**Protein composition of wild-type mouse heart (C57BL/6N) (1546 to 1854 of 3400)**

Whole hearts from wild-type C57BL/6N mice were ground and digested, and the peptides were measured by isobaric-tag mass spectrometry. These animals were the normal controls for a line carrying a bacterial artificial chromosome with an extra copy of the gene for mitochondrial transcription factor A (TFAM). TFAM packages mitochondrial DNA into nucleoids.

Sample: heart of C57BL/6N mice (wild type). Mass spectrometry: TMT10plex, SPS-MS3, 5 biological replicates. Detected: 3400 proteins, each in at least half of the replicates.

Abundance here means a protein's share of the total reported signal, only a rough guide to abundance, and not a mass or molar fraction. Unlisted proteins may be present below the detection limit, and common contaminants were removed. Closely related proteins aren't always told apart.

| rank | gene | accession | protein name | abundance (ppm) |
| --- | --- | --- | --- | --- |
| 1546 | Mrps7 | Q80X85 | Small ribosomal subunit protein uS7m | 48 |
| 1547 | Aimp2 | Q8R010 | Aminoacyl tRNA synthase complex-interacting multifunctional protein 2 | 48 |
| 1548 | Vps25 | Q9CQ80 | Vacuolar protein-sorting-associated protein 25 | 48 |
| 1549 | Gns | Q8BFR4 | N-acetylglucosamine-6-sulfatase | 48 |
| 1550 | Cox16 | Q9CR63 | Cytochrome c oxidase assembly protein COX16 homolog, mitochondrial | 48 |
| 1551 | Yap1 | P46938 | Transcriptional coactivator YAP1 | 48 |
| 1552 | Mrpl43 | Q99N89 | Large ribosomal subunit protein mL43 | 48 |
| 1553 | U2af1 | Q9D883 | Splicing factor U2AF 35 kDa subunit | 48 |
| 1554 | Jcad | Q5DTX6 | Junctional cadherin 5-associated protein | 48 |
| 1555 | Col5a2 | Q3U962 | Collagen alpha-2(V) chain | 48 |
| 1556 | Ubxn6 | Q99PL6 | UBX domain-containing protein 6 | 48 |
| 1557 | Clasp1 | J3QP81 | CLIP-associating protein 1 | 48 |
| 1558 | Hprt1 | P00493 | Hypoxanthine-guanine phosphoribosyltransferase | 48 |
| 1559 | Mtx1 | P47802 | Metaxin-1 | 48 |
| 1560 | Ighg2b | P01867 | Immunoglobulin heavy constant gamma 2B | 47 |
| 1561 | Tsc22d1 | D3YW86 | TSC22 domain family protein 1 | 47 |
| 1562 | Tns2 | Q8CGB6 | Tensin-2 | 47 |
| 1563 | Otud6b | Q8K2H2 | Deubiquitinase OTUD6B | 47 |
| 1564 | Trak1 | Q6PD31 | Trafficking kinesin-binding protein 1 | 47 |
| 1565 | Snrpa1 | P57784 | U2 small nuclear ribonucleoprotein A' | 47 |
| 1566 | Sccpdh | Q8R127 | Saccharopine dehydrogenase-like oxidoreductase | 47 |
| 1567 | Septin11 | Q8C1B7 | Septin-11 | 47 |
| 1568 | Pptc7 | Q6NVE9 | Protein phosphatase PTC7 homolog | 47 |
| 1569 | Dynlrb1 | P62627 | Dynein light chain roadblock-type 1 | 47 |
| 1570 | Cbr2 | P08074 | Carbonyl reductase [NADPH] 2 | 47 |
| 1571 | Mtap | Q9CQ65 | S-methyl-5'-thioadenosine phosphorylase | 47 |
| 1572 | Ubxn1 | Q922Y1 | UBX domain-containing protein 1 | 47 |
| 1573 | Optn | Q8K3K8 | Optineurin | 47 |
| 1574 | Galt | Q03249 | Galactose-1-phosphate uridylyltransferase | 47 |
| 1575 | Cfi | Q61129 | Complement factor I | 47 |
| 1576 | Prrc2a | Q7TSC1 | Protein PRRC2A | 47 |
| 1577 | Cnbp | P53996 | CCHC-type zinc finger nucleic acid binding protein | 46 |
| 1578 | Naprt | Q8CC86 | Nicotinate phosphoribosyltransferase | 46 |
| 1579 | Mcts1 | Q9DB27 | Malignant T-cell-amplified sequence 1 | 46 |
| 1580 | Ate1 | Q9Z2A5 | Arginyl-tRNA--protein transferase 1 | 46 |
| 1581 | Aak1 | Q3UHJ0 | AP2-associated protein kinase 1 | 46 |
| 1582 | Lbh | Q9CX60 | Protein LBH | 46 |
| 1583 | Gstm7 | Q80W21 | Glutathione S-transferase Mu 7 | 46 |
| 1584 | Hmga1 | P17095 | High mobility group protein HMG-I/HMG-Y | 46 |
| 1585 | Thop1 | Q8C1A5 | Thimet oligopeptidase | 46 |
| 1586 | Parvb | Q9ES46 | Beta-parvin | 46 |
| 1587 | Usp19 | Q3UJD6 | Ubiquitin carboxyl-terminal hydrolase 19 | 46 |
| 1588 | Mrpl46 | Q9EQI8 | Large ribosomal subunit protein mL46 | 46 |
| 1589 | Ptcd3 | Q14C51 | Small ribosomal subunit protein mS39 | 45 |
| 1590 | Endog | O08600 | Endonuclease G, mitochondrial | 45 |
| 1591 | Rab11b/Rab11a | P46638 | Ras-related protein Rab-11B | 45 |
| 1592 | Pfn2 | Q9JJV2 | Profilin-2 | 45 |
| 1593 | Cfd | P03953 | Complement factor D | 45 |
| 1594 | Cand1 | Q6ZQ38 | Cullin-associated NEDD8-dissociated protein 1 | 45 |
| 1595 | Mpp1 | P70290 | 55 kDa erythrocyte membrane protein | 45 |
| 1596 | Dazap1 | Q9JII5 | DAZ-associated protein 1 | 45 |
| 1597 | Nt5dc3 | Q3UHB1 | 5'-nucleotidase domain-containing protein 3 | 45 |
| 1598 | Eif2a | Q8BJW6 | Eukaryotic translation initiation factor 2A | 45 |
| 1599 | Phospho1 | Q8R2H9 | Phosphoethanolamine/phosphocholine phosphatase | 45 |
| 1600 | Ubqln1 | Q8R317 | Ubiquilin-1 | 45 |
| 1601 | Msrb3 | Q8BU85 | Methionine-R-sulfoxide reductase B3, mitochondrial | 45 |
| 1602 | Mycbp | Q9EQS3 | c-Myc-binding protein | 45 |
| 1603 | Ubr4 | A2AN08 | E3 ubiquitin-protein ligase UBR4 | 45 |
| 1604 | Rbpms | Q9WVB0 | RNA-binding protein with multiple splicing | 45 |
| 1605 | Naxe | Q8K4Z3 | NAD(P)H-hydrate epimerase | 44 |
| 1606 | Eml2 | Q7TNG5 | Echinoderm microtubule-associated protein-like 2 | 44 |
| 1607 | Mgll | O35678 | Monoglyceride lipase | 44 |
| 1608 | Popdc1 | Q9ES83 | Popeye domain-containing protein 1 | 44 |
| 1609 | Bnip3 | O55003 | BCL2/adenovirus E1B 19 kDa protein-interacting protein 3 | 44 |
| 1610 | Clns1a | Q61189 | Methylosome subunit pICln | 44 |
| 1611 | Luzp1 | Q8R4U7 | Leucine zipper protein 1 | 44 |
| 1612 | Agfg1 | Q8K2K6 | Arf-GAP domain and FG repeat-containing protein 1 | 44 |
| 1613 | Tor1aip1 | Q921T2 | Torsin-1A-interacting protein 1 | 44 |
| 1614 | Timmdc1 | Q8BUY5 | Complex I assembly factor TIMMDC1, mitochondrial | 44 |
| 1615 | Arglu1 | Q3UL36 | Arginine and glutamate-rich protein 1 | 44 |
| 1616 | Nde1 | Q9CZA6 | Nuclear distribution protein nudE homolog 1 | 44 |
| 1617 | Srsf5 | O35326 | Serine/arginine-rich splicing factor 5 | 43 |
| 1618 | Mavs | Q8VCF0 | Mitochondrial antiviral-signaling protein | 43 |
| 1619 | Ampd3 | O08739 | AMP deaminase 3 | 43 |
| 1620 | Lztfl1 | Q9JHQ5 | Leucine zipper transcription factor-like protein 1 | 43 |
| 1621 | Dcps | Q9DAR7 | m7GpppX diphosphatase | 43 |
| 1622 | Chchd1 | Q9CQA6 | Small ribosomal subunit protein mS37 | 43 |
| 1623 | Ube2o | Q6ZPJ3 | (E3-independent) E2 ubiquitin-conjugating enzyme UBE2O | 43 |
| 1624 | Pdlim7 | Q3TJD7 | PDZ and LIM domain protein 7 | 43 |
| 1625 | Srp14 | P16254 | Signal recognition particle 14 kDa protein | 43 |
| 1626 | Tmed4 | Q8R1V4 | Transmembrane emp24 domain-containing protein 4 | 43 |
| 1627 | Mfap5 | Q9QZJ6 | Microfibrillar-associated protein 5 | 43 |
| 1628 | Csnk2b | P67871 | Casein kinase II subunit beta | 43 |
| 1629 | Aars2 | Q14CH7 | Alanine--tRNA ligase, mitochondrial | 43 |
| 1630 | Cpne3 | Q8BT60 | Copine-3 | 43 |
| 1631 | Coro6 | B9EIZ7 | Coronin | 43 |
| 1632 | Pam16 | Q9CQV1 | Mitochondrial import inner membrane translocase subunit TIM16 | 43 |
| 1633 | Rbp1 | Q00915 | Retinol-binding protein 1 | 43 |
| 1634 | Dynll2 | Q9D0M5 | Dynein light chain 2, cytoplasmic | 43 |
| 1635 | Plaa | P27612 | Phospholipase A-2-activating protein | 43 |
| 1636 | Pea15 | Q62048 | Astrocytic phosphoprotein PEA-15 | 42 |
| 1637 | Rbbp9 | O88851 | Serine hydrolase RBBP9 | 42 |
| 1638 | Pdxdc1 | A0A0R4J034 | Pyridoxal-dependent decarboxylase domain-containing protein 1 | 42 |
| 1639 | D8Ertd738e | Q8R1F0 | Leydig cell tumor 10 kDa protein homolog | 42 |
| 1640 | Arpp19 | P56212 | cAMP-regulated phosphoprotein 19 | 42 |
| 1641 | Art3 | Q8R2G4 | Ecto-ADP-ribosyltransferase 3 | 42 |
| 1642 | Rnpep | Q8VCT3 | Aminopeptidase B | 42 |
| 1643 | Rcn2 | Q8BP92 | Reticulocalbin-2 | 42 |
| 1644 | Rcn1 | Q05186 | Reticulocalbin-1 | 42 |
| 1645 | Dusp3 | Q9D7X3 | Dual specificity protein phosphatase 3 | 42 |
| 1646 | Cpne1 | Q8C166 | Copine-1 | 42 |
| 1647 | Ppp2cb | P62715 | Serine/threonine-protein phosphatase 2A catalytic subunit beta isoform | 42 |
| 1648 | Pgam5 | Q8BX10 | Serine/threonine-protein phosphatase PGAM5, mitochondrial | 42 |
| 1649 | Pfdn4 | E9Q6U4 | Prefoldin subunit 4 | 42 |
| 1650 | Oxr1 | E9Q0A7 | Oxidation resistance protein 1 | 42 |
| 1651 | Tigar | Q8BZA9 | Fructose-2,6-bisphosphatase TIGAR | 42 |
| 1652 | Gmps | Q3THK7 | GMP synthase [glutamine-hydrolyzing] | 41 |
| 1653 | Nol3 | Q9D1X0 | Nucleolar protein 3 | 41 |
| 1654 | Hypk | Q9CR41 | Huntingtin-interacting protein K | 41 |
| 1655 | Psmb4 | P99026 | Proteasome subunit beta type-4 | 41 |
| 1656 | Ube3a | O08759 | Ubiquitin-protein ligase E3A | 41 |
| 1657 | Phyhd1 | Q9DB26 | Phytanoyl-CoA dioxygenase domain-containing protein 1 | 41 |
| 1658 | Lifr | P42703 | Leukemia inhibitory factor receptor | 41 |
| 1659 | Cars1 | Q9ER72 | Cysteine--tRNA ligase, cytoplasmic | 41 |
| 1660 | Cpq | Q9WVJ3 | Carboxypeptidase Q | 41 |
| 1661 | Cpa3 | P15089 | Mast cell carboxypeptidase A | 41 |
| 1662 | Eps15 | P42567 | Epidermal growth factor receptor substrate 15 | 41 |
| 1663 | Aoc3 | O70423 | Amine oxidase [copper-containing] 3 | 41 |
| 1664 | Selenbp1 | P17563 | Methanethiol oxidase | 41 |
| 1665 | Larp4b | Q6A0A2 | La-related protein 4B | 41 |
| 1666 | Klc4 | Q9DBS5 | Kinesin light chain 4 | 41 |
| 1667 | Ndufaf7 | Q9CWG8 | Protein arginine methyltransferase NDUFAF7, mitochondrial | 41 |
| 1668 | Rps6ka5 | Q8C050 | Ribosomal protein S6 kinase alpha-5 | 41 |
| 1669 | Hars2 | Q99KK9 | Histidine--tRNA ligase, mitochondrial | 41 |
| 1670 | Nfkb1 | P25799 | Nuclear factor NF-kappa-B p105 subunit | 41 |
| 1671 | Glrx5 | Q80Y14 | Glutaredoxin-related protein 5, mitochondrial | 41 |
| 1672 | Hmgn5 | Q9JL35 | High mobility group nucleosome-binding domain-containing protein 5 | 41 |
| 1673 | Serpinf1 | P97298 | Pigment epithelium-derived factor | 41 |
| 1674 | Smpx | Q9DC77 | Small muscular protein | 41 |
| 1675 | Cdk5rap3 | Q99LM2 | CDK5 regulatory subunit-associated protein 3 | 41 |
| 1676 | Uqcc1 | Q9CWU6 | Ubiquinol-cytochrome c reductase complex assembly factor 1 | 41 |
| 1677 | Ppp2ca | P63330 | Serine/threonine-protein phosphatase 2A catalytic subunit alpha isoform | 41 |
| 1678 | Mrpl50 | Q8VDT9 | Large ribosomal subunit protein mL50 | 41 |
| 1679 | Dpy30 | Q99LT0 | Protein dpy-30 homolog | 40 |
| 1680 | Timm8a1 | Q9WVA2 | Mitochondrial import inner membrane translocase subunit Tim8 A | 40 |
| 1681 | Rbm38 | Q62176 | RNA-binding protein 38 | 40 |
| 1682 | Brd4 | Q9ESU6 | Bromodomain-containing protein 4 | 40 |
| 1683 | Mylk3 | Q3UIZ8 | Myosin light chain kinase 3 | 40 |
| 1684 | Pgrmc2 | Q80UU9 | Membrane-associated progesterone receptor component 2 | 40 |
| 1685 | Mrpl21 | Q9D1N9 | Large ribosomal subunit protein bL21m | 40 |
| 1686 | Tefm | Q5SSK3 | Transcription elongation factor, mitochondrial | 40 |
| 1687 | Acy1 | Q99JW2 | Aminoacylase-1 | 40 |
| 1688 | Drg2 | Q9QXB9 | Developmentally-regulated GTP-binding protein 2 | 40 |
| 1689 | Spart | Q8R1X6 | Spartin | 40 |
| 1690 | Mrpl22 | Q8BU88 | Large ribosomal subunit protein uL22m | 39 |
| 1691 | Erp44 | Q9D1Q6 | Endoplasmic reticulum resident protein 44 | 39 |
| 1692 | Akt1s1 | Q9D1F4 | Proline-rich AKT1 substrate 1 | 39 |
| 1693 | Tiprl | Q8BH58 | TIP41-like protein | 39 |
| 1694 | Znf22 | Q9ERU3 | Zinc finger protein 22 | 39 |
| 1695 | Cdkn2c | Q60772 | Cyclin-dependent kinase 4 inhibitor C | 39 |
| 1696 | Q8C3W1 | Q8C3W1 | Uncharacterized protein C1orf198 homolog | 39 |
| 1697 | Rpl37 | Q9D823 | Large ribosomal subunit protein eL37 | 39 |
| 1698 | Dsc2 | P55292 | Desmocollin-2 | 39 |
| 1699 | Acsl6 | Q91WC3 | Long-chain-fatty-acid--CoA ligase 6 | 39 |
| 1700 | Cd93 | O89103 | Complement component C1q receptor | 39 |
| 1701 | Tecr | Q9CY27 | Very-long-chain enoyl-CoA reductase | 39 |
| 1702 | Scamp1 | Q8K021 | Secretory carrier-associated membrane protein 1 | 38 |
| 1703 | Atp6v1g1 | Q9CR51 | V-type proton ATPase subunit G 1 | 38 |
| 1704 | Gss | P51855 | Glutathione synthetase | 38 |
| 1705 | Synm | Q70IV5 | Synemin | 38 |
| 1706 | Mrpl3 | Q99N95 | Large ribosomal subunit protein uL3m | 38 |
| 1707 | Csrp2 | P97314 | Cysteine and glycine-rich protein 2 | 38 |
| 1708 | Ecpas | Q6PDI5 | Proteasome adapter and scaffold protein ECM29 | 38 |
| 1709 | Vta1 | Q9CR26 | Vacuolar protein sorting-associated protein VTA1 homolog | 38 |
| 1710 | Ube2v2 | Q9D2M8 | Ubiquitin-conjugating enzyme E2 variant 2 | 38 |
| 1711 | Rnf114 | Q9ET26 | E3 ubiquitin-protein ligase RNF114 | 38 |
| 1712 | Nup62 | Q63850 | Nuclear pore glycoprotein p62 | 38 |
| 1713 | Vtn | P29788 | Vitronectin | 38 |
| 1714 | Abcb10 | Q9JI39 | ATP-binding cassette sub-family B member 10, mitochondrial | 38 |
| 1715 | Prorsd1 | Q9D820 | Prolyl-tRNA synthetase associated domain-containing protein 1 | 38 |
| 1716 | Tmem263 | Q9DAM7 | Transmembrane protein 263 | 38 |
| 1717 | Rsu1 | Q01730 | Ras suppressor protein 1 | 37 |
| 1718 | Plxnb2 | B2RXS4 | Plexin-B2 | 37 |
| 1719 | Ube2k | P61087 | Ubiquitin-conjugating enzyme E2 K | 37 |
| 1720 | Ado | Q6PDY2 | 2-aminoethanethiol dioxygenase | 37 |
| 1721 | Gda | Q9R111 | Guanine deaminase | 37 |
| 1722 | Plcb4 | Q91UZ1 | Phosphoinositide phospholipase C | 37 |
| 1723 | Mrpl51 | Q9CPY1 | Large ribosomal subunit protein mL51 | 37 |
| 1724 | Rrad | O88667 | GTP-binding protein RAD | 37 |
| 1725 | Txnrd3 | Q99MD6 | Thioredoxin reductase 3 | 37 |
| 1726 | Cse1l | Q9ERK4 | Exportin-2 | 37 |
| 1727 | Slc2a4 | P14142 | Solute carrier family 2, facilitated glucose transporter member 4 | 37 |
| 1728 | Czib | Q8BHG2 | CXXC motif containing zinc binding protein | 37 |
| 1729 | Nudcd2 | Q9CQ48 | NudC domain-containing protein 2 | 37 |
| 1730 | Mustn1 | Q99JI1 | Musculoskeletal embryonic nuclear protein 1 | 37 |
| 1731 | Tars2 | Q3UQ84 | Threonine--tRNA ligase, mitochondrial | 37 |
| 1732 | Mcrip2 | Q9CQB2 | MAPK regulated corepressor interacting protein 2 | 37 |
| 1733 | Esd | Q9R0P3 | S-formylglutathione hydrolase | 37 |
| 1734 | Sra1 | Q80VJ2 | Steroid receptor RNA activator 1 | 37 |
| 1735 | Mbnl1 | A0A0A6YWB0 | Muscleblind like splicing regulator 1 | 37 |
| 1736 | Ubac1 | Q8VDI7 | Ubiquitin-associated domain-containing protein 1 | 37 |
| 1737 | Lypla2 | Q9WTL7 | Acyl-protein thioesterase 2 | 37 |
| 1738 | Lrba | Q9ESE1 | Lipopolysaccharide-responsive and beige-like anchor protein | 37 |
| 1739 | Stxbp3 | Q60770 | Syntaxin-binding protein 3 | 37 |
| 1740 | Edc4 | Q3UJB9 | Enhancer of mRNA-decapping protein 4 | 36 |
| 1741 | Ttc19 | Q8CC21 | Tetratricopeptide repeat protein 19, mitochondrial | 36 |
| 1742 | Crip1 | P63254 | Cysteine-rich protein 1 | 36 |
| 1743 | Psmf1 | Q8BHL8 | Proteasome inhibitor PI31 subunit | 36 |
| 1744 | Talpid3 | E9PV87 | Protein TALPID3 | 36 |
| 1745 | Nek7 | Q9ES74 | Serine/threonine-protein kinase Nek7 | 36 |
| 1746 | Dctn6 | Q9WUB4 | Dynactin subunit 6 | 36 |
| 1747 | Thtpa | Q8JZL3 | Thiamine-triphosphatase | 36 |
| 1748 | Cars2 | Q8BYM8 | Probable cysteine--tRNA ligase, mitochondrial | 36 |
| 1749 | Emc7 | Q9EP72 | Endoplasmic reticulum membrane protein complex subunit 7 | 36 |
| 1750 | Prkg1 | P0C605 | cGMP-dependent protein kinase 1 | 36 |
| 1751 | Cdkn1b | P46414 | Cyclin-dependent kinase inhibitor 1B | 36 |
| 1752 | Tmod4 | Q9JLH8 | Tropomodulin-4 | 36 |
| 1753 | Ndrg1 | Q62433 | Protein NDRG1 | 36 |
| 1754 | Abhd10 | Q6PE15 | Palmitoyl-protein thioesterase ABHD10, mitochondrial | 36 |
| 1755 | Wdr37 | Q8CBE3 | WD repeat-containing protein 37 | 36 |
| 1756 | Arpc5l | Q9D898 | Actin-related protein 2/3 complex subunit 5-like protein | 36 |
| 1757 | Nit1 | Q8VDK1 | Deaminated glutathione amidase | 36 |
| 1758 | Igf2r | Q07113 | Cation-independent mannose-6-phosphate receptor | 36 |
| 1759 | Fkbp8 | O35465 | Peptidyl-prolyl cis-trans isomerase FKBP8 | 36 |
| 1760 | Mpst | Q99J99 | 3-mercaptopyruvate sulfurtransferase | 36 |
| 1761 | Srsf4 | Q8VE97 | Serine/arginine-rich splicing factor 4 | 36 |
| 1762 | Ptbp3 | Q8BHD7 | Polypyrimidine tract-binding protein 3 | 36 |
| 1763 | Tomm40 | Q9QYA2 | Mitochondrial import receptor subunit TOM40 homolog | 36 |
| 1764 | Gps1 | Q99LD4 | COP9 signalosome complex subunit 1 | 35 |
| 1765 | Trim25 | Q61510 | E3 ubiquitin/ISG15 ligase TRIM25 | 35 |
| 1766 | Vamp3 | P63024 | Vesicle-associated membrane protein 3 | 35 |
| 1767 | Serping1 | P97290 | Plasma protease C1 inhibitor | 35 |
| 1768 | Cmc1 | Q9CPZ8 | COX assembly mitochondrial protein homolog | 35 |
| 1769 | Stx17 | Q9D0I4 | Syntaxin-17 | 35 |
| 1770 | Smap | Q9R0P4 | Small acidic protein | 35 |
| 1771 | P01646 | P01646 | Ig kappa chain V-V region HP 123E6 | 35 |
| 1772 | Snrpa | Q62189 | U1 small nuclear ribonucleoprotein A | 35 |
| 1773 | Tesc | Q9JKL5 | Calcineurin B homologous protein 3 | 35 |
| 1774 | Acp1 | Q9D358 | Low molecular weight phosphotyrosine protein phosphatase | 35 |
| 1775 | Gatb | Q99JT1 | Glutamyl-tRNA(Gln) amidotransferase subunit B, mitochondrial | 35 |
| 1776 | Lamtor1 | Q9CQ22 | Ragulator complex protein LAMTOR1 | 35 |
| 1777 | Hs1bp3 | Q3TC93 | HCLS1-binding protein 3 | 35 |
| 1778 | Ddi2 | A2ADY9 | Protein DDI1 homolog 2 | 35 |
| 1779 | Qrsl1 | Q9CZN8 | Glutamyl-tRNA(Gln) amidotransferase subunit A, mitochondrial | 35 |
| 1780 | Pkp4 | Q68FH0 | Plakophilin-4 | 35 |
| 1781 | Ctcf | Q61164 | Transcriptional repressor CTCF | 35 |
| 1782 | Ptma | P26350 | Prothymosin alpha | 35 |
| 1783 | Prkra | Q9WTX2 | Interferon-inducible double-stranded RNA-dependent protein kinase activator A | 35 |
| 1784 | Anpep | P97449 | Aminopeptidase N | 35 |
| 1785 | Cyth1 | Q9QX11 | Cytohesin-1 | 35 |
| 1786 | Cherp | Q8CGZ0 | Calcium homeostasis endoplasmic reticulum protein | 35 |
| 1787 | Bcap29 | Q61334 | B-cell receptor-associated protein 29 | 35 |
| 1788 | Emc8 | O70378 | ER membrane protein complex subunit 8 | 35 |
| 1789 | Otub1 | Q7TQI3 | Ubiquitin thioesterase OTUB1 | 35 |
| 1790 | Nhp2 | Q9CRB2 | H/ACA ribonucleoprotein complex subunit 2 | 34 |
| 1791 | Thyn1 | Q91YJ3 | Thymocyte nuclear protein 1 | 34 |
| 1792 | Abi3bp | E9Q8E3 | ABI family member 3 binding protein | 34 |
| 1793 | Nudt5 | Q9JKX6 | ADP-sugar pyrophosphatase | 34 |
| 1794 | Ppm1k | Q8BXN7 | Protein phosphatase Mn(2+)-dependent 1K | 34 |
| 1795 | Nudt8 | Q9CR24 | Mitochondrial coenzyme A diphosphatase NUDT8 | 34 |
| 1796 | Hspa12a | Q8K0U4 | Heat shock 70 kDa protein 12A | 34 |
| 1797 | Fxr2 | Q9WVR4 | RNA-binding protein FXR2 | 34 |
| 1798 | Hopx | Q8R1H0 | Homeodomain-only protein | 34 |
| 1799 | Tomm20 | Q9DCC8 | Mitochondrial import receptor subunit TOM20 homolog | 34 |
| 1800 | Plce1 | Q8K4S1 | 1-phosphatidylinositol 4,5-bisphosphate phosphodiesterase epsilon-1 | 34 |
| 1801 | Camk2g | Q923T9 | Calcium/calmodulin-dependent protein kinase type II subunit gamma | 34 |
| 1802 | Gstm5 | P48774 | Glutathione S-transferase Mu 5 | 34 |
| 1803 | Mtif3 | Q9CZD5 | Translation initiation factor IF-3, mitochondrial | 34 |
| 1804 | Nomo1 | Q6GQT9 | BOS complex subunit NOMO1 | 34 |
| 1805 | Timm29 | Q8BGX2 | Mitochondrial import inner membrane translocase subunit Tim29 | 34 |
| 1806 | Sap18 | O55128 | Histone deacetylase complex subunit SAP18 | 34 |
| 1807 | Timm8b | P62077 | Mitochondrial import inner membrane translocase subunit Tim8 B | 34 |
| 1808 | Cox17 | P56394 | Cytochrome c oxidase copper chaperone | 33 |
| 1809 | Fubp3 | A2AJ72 | Far upstream element (FUSE) binding protein 3 | 33 |
| 1810 | Pip4k2b | Q80XI4 | Phosphatidylinositol 5-phosphate 4-kinase type-2 beta | 33 |
| 1811 | Iars1 | Q8BU30 | Isoleucine--tRNA ligase, cytoplasmic | 33 |
| 1812 | Farsa | Q8C0C7 | Phenylalanine--tRNA ligase alpha subunit | 33 |
| 1813 | Dhrs7b | Q99J47 | Dehydrogenase/reductase SDR family member 7B | 33 |
| 1814 | Triap1 | Q9D8Z2 | TP53-regulated inhibitor of apoptosis 1 | 33 |
| 1815 | Pin1 | Q9QUR7 | Peptidyl-prolyl cis-trans isomerase NIMA-interacting 1 | 33 |
| 1816 | Stard7 | Q8R1R3 | StAR-related lipid transfer protein 7, mitochondrial | 33 |
| 1817 | Chchd7 | Q8K2Q5 | Coiled-coil-helix-coiled-coil-helix domain-containing protein 7 | 33 |
| 1818 | Gpsm1 | Q6IR34 | G-protein-signaling modulator 1 | 33 |
| 1819 | Pfkfb2 | P70265 | 6-phosphofructo-2-kinase/fructose-2,6-bisphosphatase 2 | 33 |
| 1820 | Pgm3 | Q9CYR6 | Phosphoacetylglucosamine mutase | 33 |
| 1821 | Rbm39 | Q8VH51 | RNA-binding protein 39 | 33 |
| 1822 | Rbmxl1 | Q91VM5 | RNA binding motif protein, X-linked-like-1 | 33 |
| 1823 | Ccdc12 | Q8R344 | Coiled-coil domain-containing protein 12 | 33 |
| 1824 | Stx12 | Q9ER00 | Syntaxin-12 | 33 |
| 1825 | Ywhab | Q9CQV8 | 14-3-3 protein beta/alpha | 33 |
| 1826 | Ptms | Q9D0J8 | Parathymosin | 33 |
| 1827 | S100a11 | P50543 | Protein S100-A11 | 33 |
| 1828 | Fhl3 | Q9R059 | Four and a half LIM domains protein 3 | 33 |
| 1829 | Cebpzos | Q8BTE5 | Protein CEBPZOS | 33 |
| 1830 | Stau1 | Q9Z108 | Double-stranded RNA-binding protein Staufen homolog 1 | 32 |
| 1831 | Mrpl39 | Q9JKF7 | Large ribosomal subunit protein mL39 | 32 |
| 1832 | Commd6 | Q3V4B5 | COMM domain-containing protein 6 | 32 |
| 1833 | Nmd3 | Q99L48 | 60S ribosomal export protein NMD3 | 32 |
| 1834 | Igfbp7 | Q61581 | Insulin-like growth factor-binding protein 7 | 32 |
| 1835 | Nlrx1 | Q3TL44 | NLR family member X1 | 32 |
| 1836 | Ciapin1 | Q8WTY4 | Anamorsin | 32 |
| 1837 | Ppfibp1 | Q8C8U0 | Liprin-beta-1 | 32 |
| 1838 | Ubqln4 | Q99NB8 | Ubiquilin-4 | 32 |
| 1839 | Smarce1 | O54941 | SWI/SNF-related matrix-associated actin-dependent regulator of chromatin subfamily E member 1 | 32 |
| 1840 | Hdgfl2 | Q3UMU9 | Hepatoma-derived growth factor-related protein 2 | 32 |
| 1841 | Atxn10 | P28658 | Ataxin-10 | 32 |
| 1842 | Rhot2 | Q8JZN7 | Mitochondrial Rho GTPase 2 | 32 |
| 1843 | Exoc8 | Q6PGF7 | Exocyst complex component 8 | 32 |
| 1844 | Prkaa2 | Q8BRK8 | 5'-AMP-activated protein kinase catalytic subunit alpha-2 | 32 |
| 1845 | Cilp2 | D3Z7H8 | Cartilage intermediate layer protein 2 | 32 |
| 1846 | Lancl1 | O89112 | Glutathione S-transferase LANCL1 | 32 |
| 1847 | Mical3 | Q8CJ19 | [F-actin]-monooxygenase MICAL3 | 32 |
| 1848 | Tial1 | P70318 | Nucleolysin TIAR | 31 |
| 1849 | Nudcd3 | Q8R1N4 | NudC domain-containing protein 3 | 31 |
| 1850 | Mrpl18 | Q9CQL5 | Large ribosomal subunit protein uL18m | 31 |
| 1851 | Slc12a7 | Q9WVL3 | Solute carrier family 12 member 7 | 31 |
| 1852 | Bola2 | Q8BGS2 | BolA-like protein 2 | 31 |
| 1853 | Rexo2 | Q9D8S4 | Oligoribonuclease, mitochondrial | 31 |
| 1854 | Cbr3 | Q8K354 | Carbonyl reductase [NADPH] 3 | 31 |